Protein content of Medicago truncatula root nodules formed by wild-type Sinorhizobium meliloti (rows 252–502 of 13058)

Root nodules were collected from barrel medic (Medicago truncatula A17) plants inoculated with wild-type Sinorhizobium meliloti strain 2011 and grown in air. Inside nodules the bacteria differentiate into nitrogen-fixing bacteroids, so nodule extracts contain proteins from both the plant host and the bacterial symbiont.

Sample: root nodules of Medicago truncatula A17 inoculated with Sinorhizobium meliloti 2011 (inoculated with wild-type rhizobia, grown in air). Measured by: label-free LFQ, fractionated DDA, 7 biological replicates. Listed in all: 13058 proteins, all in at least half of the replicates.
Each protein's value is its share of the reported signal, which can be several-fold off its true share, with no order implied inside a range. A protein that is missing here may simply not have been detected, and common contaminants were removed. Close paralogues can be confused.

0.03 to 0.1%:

| Gene or accession | Description | Organism |
| --- | --- | --- |
| 11405915 | 40S ribosomal protein S24 | Medicago truncatula |
| 11406297 | 60S ribosomal L4-like protein | Medicago truncatula |
| 11406940 | Putative transaldolase | Medicago truncatula |
| 11407620 | Peroxidase | Medicago truncatula |
| 11408526 | Alkaline/neutral invertase | Medicago truncatula |
| 11410310 | NADH-ubiquinone oxidoreductase 75 kDa subunit | Medicago truncatula |
| 11411763 | Copper chaperone | Medicago truncatula |
| 11412433 | 60S ribosomal L35-like protein | Medicago truncatula |
| 11412472 | Putative ribosomal protein L22e | Medicago truncatula |
| 11412877 | Processing peptidase | Medicago truncatula |
| 11412950 | Protein disulfide isomerase-like protein | Medicago truncatula |
| 11413832 | Peroxidase | Medicago truncatula |
| 11413900 | ATP-citrate lyase/succinyl-CoA ligase | Medicago truncatula |
| 11414027 | Gamma-glutamyltranspeptidase | Medicago truncatula |
| 11414653 | Succinate--CoA ligase | Medicago truncatula |
| 11414757 | Protein disulfide-isomerase | Medicago truncatula |
| 11415346 | NADH ubiquinone oxidoreductase B22-like subunit | Medicago truncatula |
| 11415720 | 26S proteasome non-ATPase regulatory subunit-like protein | Medicago truncatula |
| 11416433 | Pathogenesis-related protein bet V I family protein | Medicago truncatula |
| 11416675 | Calreticulin | Medicago truncatula |
| 11416966 | Phenylcoumaran benzylic ether reductase-like protein Fi1 | Medicago truncatula |
| 11417707 | Putative major facilitator, sugar transporter, major facilitator superfamily | Medicago truncatula |
| 11417778 | GroEL-like chaperone, ATPase | Medicago truncatula |
| 11418347 | Ketol-acid reductoisomerase | Medicago truncatula |
| 11418914 | Lipoxygenase | Medicago truncatula |
| 11419773 | 2-oxoacid dehydrogenase acyltransferase family protein | Medicago truncatula |
| 11420057 | Putative nucleotide-binding alpha-beta plait domain-containing protein | Medicago truncatula |
| 11421702 | Glucose-6-phosphate/phosphate translocator-like protein | Medicago truncatula |
| 11421966 | Phosphoglycerate kinase | Medicago truncatula |
| 11422576 | Peroxidase | Medicago truncatula |
| 11422618 | Guanosine nucleotide diphosphate dissociation inhibitor | Medicago truncatula |
| 11422693 | Tubulin beta chain | Medicago truncatula |
| 11423972 | Acetyltransferase component of pyruvate dehydrogenase complex | Medicago truncatula |
| 11424137 | Peroxidase | Medicago truncatula |
| 11424375 | Nodule-specific Glycine Rich Peptide | Medicago truncatula |
| 11425352 | 60S ribosomal protein L26-1 | Medicago truncatula |
| 11425510 | Polyketide cyclase/dehydrase and lipid transporter | Medicago truncatula |
| 11425956 | Isocitrate dehydrogenase | Medicago truncatula |
| 11426758 | 60S ribosomal protein L18a | Medicago truncatula |
| 11430390 | Malate dehydrogenase | Medicago truncatula |
| 11431140 | Actin 2 | Medicago truncatula |
| 11433134 | Alpha-1,4-glucan-protein synthase | Medicago truncatula |
| 11433435 | 60S ribosomal L28-like protein | Medicago truncatula |
| 11433945 | Fasciclin-like arabinogalactan protein | Medicago truncatula |
| 11434089 | Ribonuclease | Medicago truncatula |
| 11434137 | Isocitrate dehydrogenase | Medicago truncatula |
| 11434231 | Aspartic proteinase nepenthesin-like protein | Medicago truncatula |
| 11435782 | Eukaryotic translation initiation factor iso4G | Medicago truncatula |
| 11436178 | ATP synthase | Medicago truncatula |
| 11436291 | Calnexin 2 | Medicago truncatula |
| 11436552 | Glucose-1-phosphate adenylyltransferase | Medicago truncatula |
| 11436771 | 40S ribosomal protein S12 | Medicago truncatula |
| 11438461 | Putative small GTPase superfamily, P-loop containing nucleoside triphosphate hydrolase | Medicago truncatula |
| 11441433 | Annexin | Medicago truncatula |
| 11441811 | Ribosomal protein L15 | Medicago truncatula |
| 11441933 | Actin-97 | Medicago truncatula |
| 11442185 | Pyruvate dehydrogenase E1 component subunit beta | Medicago truncatula |
| 11442372 | Putative small GTPase superfamily, P-loop containing nucleoside triphosphate hydrolase | Medicago truncatula |
| 11442516 | Tubulin beta chain | Medicago truncatula |
| 11442711 | Putative ribosomal protein S11 | Medicago truncatula |
| 11443166 | Phosphoserine aminotransferase | Medicago truncatula |
| 11443322 | E1 subunit-like 2-oxoglutarate dehydrogenase | Medicago truncatula |
| 11444170 | Putative rubber elongation factor | Medicago truncatula |
| 11444177 | Early nodulin-16 | Medicago truncatula |
| 11444334 | 60S ribosomal protein L27 | Medicago truncatula |
| 11445084 | Polyadenylate-binding protein | Medicago truncatula |
| 11446689 | 40S ribosomal protein S11-1 | Medicago truncatula |
| 25481947 | Aspartate aminotransferase | Medicago truncatula |
| 25482039 | Putative chaperonin Cpn60/TCP-1 family, groEL-like apical domain, groEL-like equatorial | Medicago truncatula |
| 25483767 | 40S ribosomal protein S17 | Medicago truncatula |
| 25483860 | 60S acidic ribosomal protein | Medicago truncatula |
| 25483862 | Monodehydroascorbate reductase | Medicago truncatula |
| 25484216 | 60S ribosomal L23-like protein | Medicago truncatula |
| 25484247 | Dolichyl-diphosphooligosaccharide--protein glycosyltransferase subunit 2 | Medicago truncatula |
| 25484261 | 60S ribosomal L21-like protein | Medicago truncatula |
| 25484337 | 40S ribosomal protein S15-4 | Medicago truncatula |
| 25484848 | Coatomer subunit alpha | Medicago truncatula |
| 25484870 | Legume lectin beta domain protein | Medicago truncatula |
| 25484890 | 40S ribosomal protein S20-2 | Medicago truncatula |
| 25485635 | Vacuolar proton pump subunit B | Medicago truncatula |
| 25485729 | Glutathione S-transferase | Medicago truncatula |
| 25487532 | 60S acidic ribosomal protein | Medicago truncatula |
| 25487949 | Embryo-specific 3 | Medicago truncatula |
| 25489243 | Dehydroascorbate reductase | Medicago truncatula |
| 25489786 | Cytochrome b5-like heme/steroid-binding domain protein | Medicago truncatula |
| 25489848 | Superoxide dismutase | Medicago truncatula |
| 25489954 | Adenine phosphoribosyltransferase-like protein | Medicago truncatula |
| 25490224 | 26S proteasome regulatory particle triple-A ATPase protein | Medicago truncatula |
| 25491171 | Archaeal/vacuolar-type H+-ATPase subunit A | Medicago truncatula |
| 25491536 | Adenine nucleotide alpha hydrolase superfamily protein | Medicago truncatula |
| 25491636 | Pectinesterase | Medicago truncatula |
| 25492007 | Protein transporter Sec31 | Medicago truncatula |
| 25492419 | RuBisCO large subunit-binding protein | Medicago truncatula |
| 25492495 | Heat shock cognate 70 kDa protein | Medicago truncatula |
| 25492551 | Adenine nucleotide alpha hydrolase superfamily protein | Medicago truncatula |
| 25494137 | Dihydrolipoyl dehydrogenase | Medicago truncatula |
| 25494273 | F0F1 ATP synthase subunit gamma | Medicago truncatula |
| 25495273 | Putative Band 7 domain-containing protein | Medicago truncatula |
| 25497623 | 6-phosphogluconate dehydrogenase, decarboxylating | Medicago truncatula |
| 25497747 | 60S ribosomal protein L7a | Medicago truncatula |
| 25498414 | 60S ribosomal protein L13a-4 | Medicago truncatula |
| 25498920 | Cytochrome c, monohaem | Medicago truncatula |
| 25499089 | Elongation factor Tu | Medicago truncatula |
| 25499653 | Putative small GTPase superfamily, ARF/SAR type, P-loop containing nucleoside triphosphate hydrolase | Medicago truncatula |
| 25499965 | Subtilisin-like serine protease | Medicago truncatula |
| 25500090 | Nucleoside diphosphate kinase | Medicago truncatula |
| 25501144 | Pathogenesis-related protein bet V I family protein | Medicago truncatula |
| 25501689 | 60S ribosomal protein L38A | Medicago truncatula |
| 25502016 | Gamma carbonic anhydrase-like protein | Medicago truncatula |
| 25502127 | Reticulon-like protein | Medicago truncatula |
| 25502143 | 6-phosphogluconate dehydrogenase, decarboxylating | Medicago truncatula |
| 25502181 | Histone H3 | Medicago truncatula |
| A0A072TF60 | Legume lectin beta domain protein | Medicago truncatula |
| A0A072TSD1 | Pectin acetylesterase | Medicago truncatula |
| A0A072TV74 | 40S ribosomal protein S2-4 | Medicago truncatula |
| A0A072UET3 | 60S ribosomal protein L35a-3 | Medicago truncatula |
| A0A072UFD4 | Late embryogenesis abundant protein | Medicago truncatula |
| A0A072ULI6 | Putative UDP-glucuronate decarboxylase | Medicago truncatula |
| A0A072UX65 | 40S ribosomal protein S25 | Medicago truncatula |
| A0A072V8L1 | Citrate synthase | Medicago truncatula |
| A0A072VB00 | Ubiquitin-conjugating enzyme | Medicago truncatula |
| A0A072VJB4 | Calcium-binding EF-hand protein | Medicago truncatula |
| A0A072VN78 | Embryo-specific protein | Medicago truncatula |
| acnA | putative aconitate hydratase | Sinorhizobium meliloti |
| acpP | Acyl carrier protein | Sinorhizobium meliloti |
| adk | putative adenylate kinase | Sinorhizobium meliloti |
| argB | putative acetylglutamate kinase (NAG kinase) | Sinorhizobium meliloti |
| argG | putative argininosuccinate synthase | Sinorhizobium meliloti |
| atpG | putative ATP synthase gamma chain | Sinorhizobium meliloti |
| atpH | Putative ATP synthase delta chain | Sinorhizobium meliloti |
| B7FGL9 | Ribosomal protein | Medicago truncatula |
| B7FHD2 | 40S ribosomal protein S23-1 | Medicago truncatula |
| B7FIM0 | Caffeic acid O-methyltransferase | Medicago truncatula |
| B7FKJ5 | Porin/voltage-dependent anion-selective channel protein | Medicago truncatula |
| B7FN54 | 40S ribosomal protein S27 | Medicago truncatula |
| clpB | putative ATP-dependent protease (heat shock protein) | Sinorhizobium meliloti |
| clpP2 | CLP protease proteolytic subunit | Sinorhizobium meliloti |
| clpX | putative ATP-dependent CLP protease ATP-binding subunit | Sinorhizobium meliloti |
| cspA2 | putative cold shock transcription regulator | Sinorhizobium meliloti |
| dme | NAD-malic enzyme oxidoreductase | Sinorhizobium meliloti |
| engD | Putative GTP-dependent nucleic acid-binding protein EngD | Sinorhizobium meliloti |
| eno | putative enolase | Sinorhizobium meliloti |
| fbcB | putative cytochrome B transmembrane protein | Sinorhizobium meliloti |
| fbcC | Putative cytochrome C1 protein | Sinorhizobium meliloti |
| fbcF | putative ubiquinol-cytochrome C reductase iron-sulfur subunit | Sinorhizobium meliloti |
| fdxN | FdxN ferredoxin | Sinorhizobium meliloti |
| fixO1 | FixO1 cytochrome C oxidase subunit | Sinorhizobium meliloti |
| fixU | FixU nitrogen fixation protein | Sinorhizobium meliloti |
| fixX | FixX ferredoxin-like protein | Sinorhizobium meliloti |
| G7I2B7 | Papain family cysteine protease | Medicago truncatula |
| G7I4B6 | Signal peptide peptidase-like protein | Medicago truncatula |
| G7I9M9 | ATP synthase subunit d, mitochondrial | Medicago truncatula |
| G7IHA6 | Histone H2A | Medicago truncatula |
| G7IV48 | 26S protease regulatory subunit 6B | Medicago truncatula |
| G7J1E2 | NMS32/34 protein, putative | Medicago truncatula |
| G7J2M9 | CBS/octicosapeptide/phox/Bemp1 (PB1) domain protein | Medicago truncatula |
| G7J2R7 | Calnexin | Medicago truncatula |
| G7J3X9 | 14-3-3-like protein A | Medicago truncatula |
| G7J5H2 | Carbonic anhydrase | Medicago truncatula |
| G7J5M7 | Zinc-binding alcohol dehydrogenase family protein | Medicago truncatula |
| G7JC06 | 60S ribosomal protein L17A | Medicago truncatula |
| G7JG67 | Putative nucleotide-binding alpha-beta plait domain-containing protein | Medicago truncatula |
| G7JPW9 | SPFH/band 7/PHB domain membrane-associated family protein | Medicago truncatula |
| G7JTN9 | 60S ribosomal protein L23a-2 | Medicago truncatula |
| G7JTX4 | 26S proteasome non-ATPase regulatory subunit 2 homolog | Medicago truncatula |
| G7JU14 | Heat shock 70 kDa protein | Medicago truncatula |
| G7JUD3 | Plasma membrane ATPase | Medicago truncatula |
| G7K080 | Ubiquitin-40S ribosomal S27a-like protein | Medicago truncatula |
| G7K1F1 | Putative spermidine synthase | Medicago truncatula |
| G7K4Y9 | Aldo/keto reductase family oxidoreductase | Medicago truncatula |
| G7KVJ5 | Germin-like protein | Medicago truncatula |
| G7KW90 | V-type proton ATPase subunit C | Medicago truncatula |
| G7L9S9 | Cytoplasmic phosphoglucomutase | Medicago truncatula |
| glyA1 | putative serine hydroxymethyltransferase | Sinorhizobium meliloti |
| hslU | putative heat shock protein | Sinorhizobium meliloti |
| htpG | putative chaperonine,heat shock hsp90 proteins family | Sinorhizobium meliloti |
| I3S2M3 | GTP-binding nuclear protein | Medicago truncatula |
| I3SKQ8 | 60S ribosomal protein L24 | Medicago truncatula |
| I3SV05 | Plectin/S10 domain protein | Medicago truncatula |
| ID:35919127 | hypothetical protein | Sinorhizobium meliloti |
| ID:35935050 | Aldehyde dehydrogenase (NADP+) | Sinorhizobium meliloti |
| ID:35965757 | putative sigma54 modulation protein | Sinorhizobium meliloti |
| ID:35966221 | hypothetical protein | Sinorhizobium meliloti |
| ID:35966333 | hypothetical protein | Sinorhizobium meliloti |
| ID:35966480 | Putative DSBA oxidoreductase | Sinorhizobium meliloti |
| ID:35967162 | Esterase | Sinorhizobium meliloti |
| ID:35967209 | hypothetical protein | Sinorhizobium meliloti |
| ID:35967630 | Hypothetical protein | Sinorhizobium meliloti |
| ID:35967690 | Putative ABC transporter ATP-binding transmembrane transmembrane protein | Sinorhizobium meliloti |
| ID:35968178 | Putative ATP-binding ABC transporter | Sinorhizobium meliloti |
| IFR2 | Isoflavone reductase | Medicago truncatula |
| leuA1 | 2-isopropylmalate synthase | Sinorhizobium meliloti |
| lon | putative ATP-dependent protease LA protein | Sinorhizobium meliloti |
| MTR_1g069645 | Succinate--CoA ligase | Medicago truncatula |
| MTR_1g104650 | Lipoxygenase | Medicago truncatula |
| MTR_1g492710 | Vps51/Vps67 protein | Medicago truncatula |
| MTR_2g023910 | Fungal proteinase A, aspartic proteinase superfamily protein | Medicago truncatula |
| MTR_2g030470 | Stress up-regulated Nod 19 protein | Medicago truncatula |
| MTR_2g040160 | Animal HSPA9 nucleotide-binding domain protein | Medicago truncatula |
| MTR_2g085045 | Acytochrome-C oxidase/electron carrier protein | Medicago truncatula |
| MTR_3g008250 | Prohibitin | Medicago truncatula |
| MTR_5g010025 | 40S ribosomal S10-like protein | Medicago truncatula |
| MTR_6g053730 | 60S ribosomal protein L36 | Medicago truncatula |
| MTR_6g071595 | Annexin | Medicago truncatula |
| MTR_6g091630 | 60S ribosomal protein L31B | Medicago truncatula |
| MTR_7g053180 | 60S ribosomal protein L32-1 | Medicago truncatula |
| MTR_7g095750 | Peptidyl-prolyl cis-trans isomerase | Medicago truncatula |
| MTR_8g036880 | ADP/ATP carrier protein | Medicago truncatula |
| MTR_8g070490 | RNA recognition motif (RRM) containing protein | Medicago truncatula |
| MTR_8g091910 | 60S ribosomal L6-like protein | Medicago truncatula |
| ndk | putative nucleoside diphosphate kinase | Sinorhizobium meliloti |
| nifB | NifB FeMo cofactor biosynthesis protein | Sinorhizobium meliloti |
| NIP1 | Major intrinsic protein (MIP) family transporter | Medicago truncatula |
| nusG | putative transcription antitermination protein | Sinorhizobium meliloti |
| purB | Putative adenylosuccinate lyase | Sinorhizobium meliloti |
| purC | putative phosphoribosylaminoimidazole-succinocarboxamide synthase (SAICAR synthetase) | Sinorhizobium meliloti |
| Q2HVS3 | 60S ribosomal L34-like protein | Medicago truncatula |
| Q71JC5 | Calmodulin | Medicago truncatula |
| rho | putative transcription termination factor Rho protein | Sinorhizobium meliloti |
| RIP1 | Peroxidase RIP1 | Medicago truncatula |
| rplA | putative 50S ribosomal protein L1 | Sinorhizobium meliloti |
| rplE | putative 50S ribosomal protein L5 | Sinorhizobium meliloti |
| rplK | putative 50S ribosomal protein L11 | Sinorhizobium meliloti |
| rplM | putative 50S ribosomal protein L13 | Sinorhizobium meliloti |
| rplN | putative 50S ribosomal protein L14 | Sinorhizobium meliloti |
| rplO | putative 50S ribosomal protein L15 | Sinorhizobium meliloti |
| rplT | putative 50S ribosomal protein L20 | Sinorhizobium meliloti |
| rplU | putative 50S ribosomal protein L21 | Sinorhizobium meliloti |
| rplW | putative 50S ribosomal protein L23 | Sinorhizobium meliloti |
| rplX | putative 50S ribosomal protein L24 | Sinorhizobium meliloti |
| rpmD | putative 50S ribosomal protein L30 | Sinorhizobium meliloti |
| rpoA | DNA-directed RNA polymerase,alpha subunit | Sinorhizobium meliloti |
| rpoB | putative DNA-directed RNA polymerase beta chain | Sinorhizobium meliloti |
| rpoC | putative DNA-directed RNA polymerase beta chain | Sinorhizobium meliloti |
| rpsC | putative 30S ribosomal protein S3 | Sinorhizobium meliloti |
| rpsD | putative 30S ribosomal subunit protein S4 | Sinorhizobium meliloti |
| rpsE | putative 30S ribosomal protein S5 | Sinorhizobium meliloti |
| rpsF | Putative 30S ribosomal protein S6 | Sinorhizobium meliloti |
| rpsG | putative 30S ribosomal protein S7 | Sinorhizobium meliloti |
| rpsH | putative 30S ribosomal protein S8 | Sinorhizobium meliloti |
| rpsJ | putative 30S ribosomal protein S10 | Sinorhizobium meliloti |
| rpsL | putative 30S ribosomal protein S12 | Sinorhizobium meliloti |
| rpsM | putative 30S ribosomal protein S13 | Sinorhizobium meliloti |
| rpsO | putative 30S ribosomal protein S15 | Sinorhizobium meliloti |
| rpsS | putative 30S ribosomal protein S19 | Sinorhizobium meliloti |
| sdhA | putative succinate dehydrogenase flavoprotein subunit | Sinorhizobium meliloti |
| sodB | putative superoxide dismutase FE protein | Sinorhizobium meliloti |
| sufA | Putative FeS assembly scaffold protein | Sinorhizobium meliloti |
| tal | Putative transaldolase | Sinorhizobium meliloti |
| tsf | putative elongation factor TS (EF-TS) protein | Sinorhizobium meliloti |
| typA | Putative membrane GTPase | Sinorhizobium meliloti |